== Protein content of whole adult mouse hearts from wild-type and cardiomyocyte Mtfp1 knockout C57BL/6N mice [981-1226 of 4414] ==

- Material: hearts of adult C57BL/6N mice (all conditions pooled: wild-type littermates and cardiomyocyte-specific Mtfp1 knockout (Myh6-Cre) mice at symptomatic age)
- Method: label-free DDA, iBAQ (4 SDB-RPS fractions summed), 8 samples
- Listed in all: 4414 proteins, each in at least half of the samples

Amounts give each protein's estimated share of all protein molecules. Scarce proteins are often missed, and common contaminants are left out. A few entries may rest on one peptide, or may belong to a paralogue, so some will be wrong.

rank	symbol	description	amount (ppm)
981	Rdx	Radixin	44
982	Rab18	Ras-related protein Rab-18	44
983	Wars1	Tryptophan--tRNA ligase, cytoplasmic	44
984	Ufm1	Ubiquitin-fold modifier 1	44
985	Slc4a1	Band 3 anion transport protein	44
986	Arpc4	Actin-related protein 2/3 complex subunit 4	44
987	Eif2s1	Eukaryotic translation initiation factor 2 subunit 1	44
988	Smim20	Small integral membrane protein 20	44
989	Msrb3	Methionine-R-sulfoxide reductase B3, mitochondrial	43
990	Fblim1	Filamin-binding LIM protein 1	43
991	Rpl36	Large ribosomal subunit protein eL36	43
992	Flnc	Filamin-C	43
993	Lasp1	LIM and SH3 domain protein 1	43
994	Grb2	Growth factor receptor-bound protein 2	43
995	Agpat3	1-acyl-sn-glycerol-3-phosphate acyltransferase gamma	43
996	Tpd52l2	Tumor protein D54	43
997	Csrp1	Cysteine and glycine-rich protein 1	43
998	Mgll	Monoglyceride lipase	43
999	Msi2	RNA-binding protein Musashi homolog 2	43
1000	Mtx1	Metaxin-1	43
1001	Timm9	Mitochondrial import inner membrane translocase subunit Tim9	43
1002	Ighm	Immunoglobulin heavy constant mu	42
1003	Ttc38	Tetratricopeptide repeat protein 38	42
1004	Sgta	Small glutamine-rich tetratricopeptide repeat-containing protein alpha	42
1005	Sec22b	Vesicle-trafficking protein SEC22b	42
1006	Lamp1	Lysosome-associated membrane glycoprotein 1	42
1007	Psmd1	26S proteasome non-ATPase regulatory subunit 1	42
1008	Eif4h	Eukaryotic translation initiation factor 4H	42
1009	Rbx1	E3 ubiquitin-protein ligase RBX1	42
1010	Gpx1	Glutathione peroxidase 1	42
1011	Actr1a	Alpha-centractin	41
1012	Pitrm1	Presequence protease, mitochondrial	41
1013	Mpst	3-mercaptopyruvate sulfurtransferase	41
1014	Pabpc4	Polyadenylate-binding protein	41
1015	Vim	Vimentin	41
1016	Cdc37	Hsp90 co-chaperone Cdc37	41
1017	Pgd	6-phosphogluconate dehydrogenase, decarboxylating	41
1018	Hint3	Adenosine 5'-monophosphoramidase HINT3	41
1019	Mcat	Malonyl-CoA-acyl carrier protein transacylase, mitochondrial	41
1020	Tmem11	Transmembrane protein 11, mitochondrial	41
1021	Myadm	Myeloid-associated differentiation marker	41
1022	Mavs	Mitochondrial antiviral-signaling protein	40
1023	Cst3	Cystatin-C	40
1024	Tst	Thiosulfate sulfurtransferase	40
1025	Vps26a	Vacuolar protein sorting-associated protein 26A	40
1026	Snta1	Alpha-1-syntrophin	40
1027	Mrps23	Small ribosomal subunit protein mS23	40
1028	Mrpl41	Large ribosomal subunit protein mL41	40
1029	Aamdc	Mth938 domain-containing protein	39
1030	Aco1	Cytoplasmic aconitate hydratase	39
1031	Tom1	Target of Myb1 membrane trafficking protein	39
1032	Psmb2	Proteasome subunit beta type-2	39
1033	Abcb7	Iron-sulfur clusters transporter ABCB7, mitochondrial	39
1034	Mrpl53	Large ribosomal subunit protein mL53	39
1035	Cebpzos	Protein CEBPZOS	39
1036	Romo1	Reactive oxygen species modulator 1	39
1037	Kpna3	Importin subunit alpha-4	39
1038	Lzic	Protein LZIC	39
1039	Ppp1r2	Protein phosphatase inhibitor 2	39
1040	Ube2k	Ubiquitin-conjugating enzyme E2 K	39
1041	Acy3	N-acyl-aromatic-L-amino acid amidohydrolase (carboxylate-forming)	39
1042	Anxa3	Annexin A3	39
1043	Eif4a2	Eukaryotic initiation factor 4A-II	39
1044	Gimap4	GTPase IMAP family member 4	38
1045	Mrps18b	Small ribosomal subunit protein mS40	38
1046	Abhd10	Palmitoyl-protein thioesterase ABHD10, mitochondrial	38
1047	Cap2	Adenylyl cyclase-associated protein 2	38
1048	Mtarc2	Mitochondrial amidoxime reducing component 2	38
1049	Hnrnpd	Heterogeneous nuclear ribonucleoprotein D0	38
1050	Aldh1a1	Aldehyde dehydrogenase 1A1	38
1051	Pfkl	ATP-dependent 6-phosphofructokinase, liver type	38
1052	Ggct	Gamma-glutamylcyclotransferase	38
1053	Cops2	COP9 signalosome complex subunit 2	38
1054	Mapt	Microtubule-associated protein tau	38
1055	Synj2bp	Synaptojanin-2-binding protein	38
1056	Hprt1	Hypoxanthine-guanine phosphoribosyltransferase	38
1057	Eif3j1/Eif3j2	Eukaryotic translation initiation factor 3 subunit J-A	38
1058	Nit1	Deaminated glutathione amidase	38
1059	Gstm5	Glutathione S-transferase Mu 5	38
1060	Dync1i2	Cytoplasmic dynein 1 intermediate chain 2	38
1061	Sgcb	Beta-sarcoglycan	38
1062	Rtcb	RNA-splicing ligase RtcB homolog	38
1063	Pea15	Astrocytic phosphoprotein PEA-15	38
1064	Smim8	Small integral membrane protein 8	38
1065	Maip1	m-AAA protease-interacting protein 1, mitochondrial	37
1066	Eif3f	Eukaryotic translation initiation factor 3 subunit F	37
1067	Dmac2l	ATP synthase subunit s, mitochondrial	37
1068	Dcun1d2	DCN1-like protein 2	37
1069	Cr1l	Complement component receptor 1-like protein	37
1070	Ranbp1	Ran-specific GTPase-activating protein	37
1071	Mrpl11	Large ribosomal subunit protein uL11m	37
1072	Shmt2	Serine hydroxymethyltransferase, mitochondrial	37
1073	Kpna4	Importin subunit alpha-3	36
1074	Pfdn5	Prefoldin subunit 5	36
1075	Eml2	Echinoderm microtubule-associated protein-like 2	36
1076	Mbnl1	Muscleblind-like protein 1	36
1077	Pm20d2	Xaa-Arg dipeptidase	36
1078	Gsr	Glutathione reductase, mitochondrial	36
1079	Hnrnph1	Heterogeneous nuclear ribonucleoprotein H	36
1080	Armc1	Armadillo repeat-containing protein 1	36
1081	Anxa4	Annexin A4	36
1082	Pnkd	Paroxysmal nonkinesiogenic dyskinesia	36
1083	Tigar	Fructose-2,6-bisphosphatase TIGAR	36
1084	Dhdh	Trans-1,2-dihydrobenzene-1,2-diol dehydrogenase	36
1085	Chchd6	MICOS complex subunit Mic25	36
1086	Psmd3	26S proteasome non-ATPase regulatory subunit 3	36
1087	Pafah1b2	Platelet-activating factor acetylhydrolase IB subunit alpha2	36
1088	Gpx3	Glutathione peroxidase 3	36
1089	Cmc1	COX assembly mitochondrial protein homolog	36
1090	Erh	Enhancer of rudimentary homolog	35
1091	Pcbp2	Poly(rC)-binding protein 2	35
1092	Mapre1	Microtubule-associated protein RP/EB family member 1	35
1093	Cops3	COP9 signalosome complex subunit 3	35
1094	Snx3	Sorting nexin-3	35
1095	Nme1	Nucleoside diphosphate kinase A	35
1096	Fn3k	Fructosamine-3-kinase	35
1097	Pnp	Purine nucleoside phosphorylase	35
1098	Dnaja3	DnaJ homolog subfamily A member 3, mitochondrial	35
1099	Btf3l4	Transcription factor BTF3 homolog 4	35
1100	As3mt	Arsenite methyltransferase	35
1101	Sncg	Gamma-synuclein	35
1102	Pex19	Peroxisomal biogenesis factor 19	34
1103	Unc45b	Protein unc-45 homolog B	34
1104	Acp6	Lysophosphatidic acid phosphatase type 6	34
1105	Atp2b4	Plasma membrane calcium-transporting ATPase 4	34
1106	Ahsa1	Activator of 90 kDa heat shock protein ATPase homolog 1	34
1107	Psmd9	26S proteasome non-ATPase regulatory subunit 9	34
1108	Psmd13	26S proteasome non-ATPase regulatory subunit 13	34
1109	Igkv5-39	Immunoglobulin kappa variable 5-39	34
1110	Dcn	Decorin	34
1111	Hnrnpab	Heterogeneous nuclear ribonucleoprotein A/B	34
1112	Tango2	Transport and Golgi organization 2 homolog	34
1113	Pkia	cAMP-dependent protein kinase inhibitor alpha	34
1114	Tollip	Toll-interacting protein	34
1115	Hscb	Iron-sulfur cluster co-chaperone protein HscB	34
1116	Adrm1	Proteasomal ubiquitin receptor ADRM1	34
1117	Denr	Density-regulated protein	34
1118	Echdc2	Enoyl-CoA hydratase domain-containing protein 2, mitochondrial	34
1119	Tmx2	Thioredoxin-related transmembrane protein 2	34
1120	Fmc1	Protein FMC1 homolog	33
1121	Sh3glb1	Endophilin-B1	33
1122	Mpv17	Mitochondrial inner membrane protein Mpv17	33
1123	Klhl41	Kelch-like protein 41	33
1124	Sgca	Alpha-sarcoglycan	33
1125	Anxa1	Annexin A1	33
1126	S100a9	Protein S100-A9	33
1127	Bcs1l	Mitochondrial chaperone BCS1	33
1128	Bzw2	eIF5-mimic protein 1	33
1129	Acsf3	Malonate--CoA ligase ACSF3, mitochondrial	33
1130	Mfap4	Microfibril-associated glycoprotein 4	33
1131	Impa1	Inositol monophosphatase 1	33
1132	Lamtor2	Ragulator complex protein LAMTOR2	33
1133	Cndp2	Cytosolic non-specific dipeptidase	33
1134	Agk	Acylglycerol kinase, mitochondrial	33
1135	Cdh2	Cadherin-2	33
1136	Cops4	COP9 signalosome complex subunit 4	33
1137	Fus	RNA-binding protein FUS	33
1138	Psmd12	26S proteasome non-ATPase regulatory subunit 12	33
1139	Arpc5l	Actin-related protein 2/3 complex subunit 5-like protein	33
1140	Akr1a1	Aldo-keto reductase family 1 member A1	33
1141	Ppt1	Palmitoyl-protein thioesterase 1	33
1142	Hmox2	Heme oxygenase 2	32
1143	Strap	Serine-threonine kinase receptor-associated protein	32
1144	Hnrnpm	Heterogeneous nuclear ribonucleoprotein M	32
1145	Mfn1	Mitofusin-1	32
1146	Pfdn2	Prefoldin subunit 2	32
1147	Eif4e	Eukaryotic translation initiation factor 4E	32
1148	Gart	Trifunctional purine biosynthetic protein adenosine-3	32
1149	Serpinf2	Alpha-2-antiplasmin	32
1150	Sco1	Protein SCO1 homolog, mitochondrial	32
1151	Lcp1	Plastin-2	32
1152	Guk1	Guanylate kinase	32
1153	Ddah2	Putative hydrolase DDAH2	32
1154	Mmaa	Methylmalonic aciduria type A homolog, mitochondrial	32
1155	Nubpl	Iron-sulfur cluster transfer protein NUBPL	32
1156	Gnas	Guanine nucleotide-binding protein G(s) subunit alpha isoforms short	32
1157	Rala	Ras-related protein Ral-A	32
1158	Mt1	Metallothionein-1	31
1159	Tomm5	Mitochondrial import receptor subunit TOM5 homolog	31
1160	Eif2s2	Eukaryotic translation initiation factor 2 subunit 2	31
1161	Tmed2	Transmembrane emp24 domain-containing protein 2	31
1162	Slc25a22	Mitochondrial glutamate carrier 1	31
1163	Tbc1d9b	TBC1 domain family member 9B	31
1164	Ykt6	Synaptobrevin homolog YKT6	31
1165	Mrps26	Small ribosomal subunit protein mS26	31
1166	Sgcg	Gamma-sarcoglycan	31
1167	Spryd4	SPRY domain-containing protein 4	31
1168	Mycbp	c-Myc-binding protein	31
1169	Crk	Adapter molecule crk	31
1170	Dhrs1	Dehydrogenase/reductase SDR family member 1	31
1171	Ncl	Nucleolin	31
1172	Actn4	Alpha-actinin-4	31
1173	Cyb5r1	NADH-cytochrome b5 reductase 1	31
1174	Rars1	Arginine--tRNA ligase, cytoplasmic	31
1175	Clic5	Chloride intracellular channel protein 5	31
1176	Mrpl23	Large ribosomal subunit protein uL23m	31
1177	Lyrm9	LYR motif-containing protein 9	30
1178	Stat5b	Signal transducer and activator of transcription 5B	30
1179	Tppp3	Tubulin polymerization-promoting protein family member 3	30
1180	Psmd6	26S proteasome non-ATPase regulatory subunit 6	30
1181	Capzb	F-actin-capping protein subunit beta	30
1182	Mmab	Corrinoid adenosyltransferase MMAB	30
1183	Tbcb	Tubulin-folding cofactor B	30
1184	Cpox	Oxygen-dependent coproporphyrinogen-III oxidase, mitochondrial	30
1185	Arhgdib	Rho GDP-dissociation inhibitor 2	30
1186	Adh1	Alcohol dehydrogenase 1	30
1187	H4c1	Histone H4	30
1188	Syncrip	Heterogeneous nuclear ribonucleoprotein Q	30
1189	Lypla2	Acyl-protein thioesterase 2	30
1190	Nudt3	Diphosphoinositol polyphosphate phosphohydrolase 1	30
1191	Pitpna	Phosphatidylinositol transfer protein alpha isoform	30
1192	Dnajc11	DnaJ homolog subfamily C member 11	30
1193	Ppp1r7	Protein phosphatase 1 regulatory subunit 7	30
1194	Rpn1	Dolichyl-diphosphooligosaccharide--protein glycosyltransferase subunit 1	29
1195	Eif3h	Eukaryotic translation initiation factor 3 subunit H	29
1196	Rnf114	E3 ubiquitin-protein ligase RNF114	29
1197	Sorbs2	Sorbin and SH3 domain-containing protein 2	29
1198	Prkaa2	5'-AMP-activated protein kinase catalytic subunit alpha-2	29
1199	Plg	Plasminogen	29
1200	Acot7	Cytosolic acyl coenzyme A thioester hydrolase	29
1201	Aimp2	Aminoacyl tRNA synthase complex-interacting multifunctional protein 2	29
1202	Mrpl13	Large ribosomal subunit protein uL13m	29
1203	Prxl2a	Peroxiredoxin-like 2A	29
1204	Ptbp1	Polypyrimidine tract-binding protein 1	29
1205	Mrps30	Large ribosomal subunit protein mL65	29
1206	Napa	Alpha-soluble NSF attachment protein	29
1207	Oxsr1	Serine/threonine-protein kinase OSR1	29
1208	Vamp5	Vesicle-associated membrane protein 5	29
1209	Dguok	Deoxyguanosine kinase, mitochondrial	28
1210	Abce1	ATP-binding cassette sub-family E member 1	28
1211	Htra2	Serine protease HTRA2, mitochondrial	28
1212	Pkig	cAMP-dependent protein kinase inhibitor gamma	28
1213	Mtap	S-methyl-5'-thioadenosine phosphorylase	28
1214	Ap1b1	AP-1 complex subunit beta-1	28
1215	Nudt7	Peroxisomal coenzyme A diphosphatase NUDT7	28
1216	Cds2	Phosphatidate cytidylyltransferase 2	28
1217	Capn2	Calpain-2 catalytic subunit	28
1218	Sdhaf1	Succinate dehydrogenase assembly factor 1, mitochondrial	28
1219	Ank1	Ankyrin 1, erythroid	28
1220	Ipo5	Importin-5	28
1221	Plin5	Perilipin-5	28
1222	Ppp3r1	Calcineurin subunit B type 1	28
1223	Cdv3	Protein CDV3	27
1224	Rbbp7	Histone-binding protein RBBP7	27
1225	Rpn2	Dolichyl-diphosphooligosaccharide--protein glycosyltransferase subunit 2	27
1226	Yars2	Tyrosine--tRNA ligase, mitochondrial	27